**Mydgf (Myeloid-derived growth factor) in Rattus norvegicus [A0A8I5ZTQ0]**

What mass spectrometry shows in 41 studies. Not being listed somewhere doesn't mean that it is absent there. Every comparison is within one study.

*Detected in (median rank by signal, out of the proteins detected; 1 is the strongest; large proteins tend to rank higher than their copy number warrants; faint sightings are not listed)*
* urine [#130 of 1900 (1 study)]
* bone marrow mesenchymal stromal cells [#430 of 7300 (1 study)]
* spermatocytes [#400 of 4300 (1 study)]
* spermatids [#420 of 4200 (1 study)]
* Sertoli cells [#550 of 4400 (1 study)]
* submandibular gland [#660 of 4700 (1 study)]
* PC12 cells [#610 of 3700 (2 studies, 310 to 910)]
* INS-1E cells [#1100 of 10000 (1 study)]
* atrial cardiomyocytes [#810 of 4400 (1 study)]
* testis [#860 of 4400 (2 studies, 830 to 900)]
* lung [#1200 of 7600 (2 studies, 910 to 1500)]
* kidney tubules [#1200 of 5900 (1 study)]
* liver microtissues [#490 of 880 (1 study)]
* frontal cortex [#1200 of 4800 (1 study)]
* liver [#1000 of 3500 (5 studies, 900 to 2300)]
* kidney [#1500 of 6200 (4 studies, 1100 to 2600)]
* glomerulus [#1600 of 6200 (1 study)]
* trigeminal ganglion [#1500 of 4800 (1 study)]
* hippocampus [#1900 of 8000 (3 studies, 1500 to 2000)]
* visual cortex [#940 of 1900 (1 study)]
* cardiomyocyte-neuron co-culture [#1200 of 2500 (1 study)]
* brain [#1600 of 3600 (4 studies, 1300 to 2900)]
* heart left ventricle [#1500 of 3300 (1 study)]
* NR8383 cells [#2300 of 6000 (1 study)]
* thymus [#1900 of 3800 (1 study)]
* neurointermediate lobe of pituitary [#2800 of 7400 (2 studies, 2300 to 3400)]
* skeletal muscle [#2000 of 3400 (1 study)]
* heart [#2600 of 5500 (4 studies, 2400 to 3100)]
* spinal cord [#3100 of 6700 (2 studies, 2400 to 3800)]
* right atrium [#2900 of 5700 (1 study)]
* right ventricle [#2900 of 5300 (1 study)]
* left ventricle [#2900 of 5400 (1 study)]
* cerebellar white matter [#3100 of 4900 (1 study)]
* cerebellum molecular layer [#3200 of 5100 (1 study)]
* left atrium [#3400 of 5600 (1 study)]

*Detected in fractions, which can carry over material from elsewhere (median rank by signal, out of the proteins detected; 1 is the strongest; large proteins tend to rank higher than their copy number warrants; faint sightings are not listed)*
* INS-1E cells, membranes [#650 of 9300 (1 study)]
* liver, microsomes [#1200 of 5400 (1 study)]
* INS-1E cells, nucleus [#2700 of 9300 (1 study)]

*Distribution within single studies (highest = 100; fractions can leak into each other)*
* testis 100, kidney 54, lung 46, skeletal muscle 26
* tumor cell spheroids 100, microvascular fragment spheroids 92, angiotumoroids 47
* fractions of INS-1E cells: membranes 100, whole 62, nucleus 18, cytoplasm 4

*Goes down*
* angiotumoroids of primary rat breast tumor cells co-cultured with adipose-derived microvascular fragments in low-attachment culture vs spheroids of primary rat breast tumor cells grown in low-attachment culture; angiotumoroid (tumor cells plus microvascular fragments) vs tumor cell spheroid: 2.1-fold (n=4)
* angiotumoroids of primary rat breast tumor cells co-cultured with adipose-derived microvascular fragments in low-attachment culture vs spheroids of rat adipose-derived microvascular fragments grown in low-attachment culture; angiotumoroid (tumor cells plus microvascular fragments) vs microvascular fragment spheroid: 1.8-fold (n=4)

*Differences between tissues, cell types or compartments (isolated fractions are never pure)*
* femoral bone tissue of rats; defect callus with scaffold vs contralateral bone, diabetic rats, 21 days: 1.5-fold higher (n=4)
* Rattus norvegicus INS-1E cells; cytoplasm vs total lysate: 17-fold lower (n=3)
* Rattus norvegicus INS-1E cells; nucleus vs total lysate: 3.5-fold lower (n=3)
* Rattus norvegicus; kidney vs liver: 1.6-fold lower (n=3)
* Rattus norvegicus; leg muscle vs kidney: 2-fold lower (n=4)
* Rattus norvegicus; testis vs kidney: 1.9-fold higher (n=4)